## Proteolipid protein 2 (PLP2), Bos taurus [Q6Y1E2]

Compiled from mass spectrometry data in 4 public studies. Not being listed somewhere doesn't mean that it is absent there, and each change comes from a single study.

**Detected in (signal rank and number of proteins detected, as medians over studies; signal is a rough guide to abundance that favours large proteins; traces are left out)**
* granulosa cells: no. 740 of 4100 (1 study)
* rumen epithelium: no. 2100 of 3000 (1 study)

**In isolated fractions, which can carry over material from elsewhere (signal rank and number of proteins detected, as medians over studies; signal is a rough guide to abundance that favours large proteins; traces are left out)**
* uterine fluid, extracellular vesicles: no. 230 of 2100 (1 study)
* rod outer segments, membranes: no. 400 of 2900 (1 study)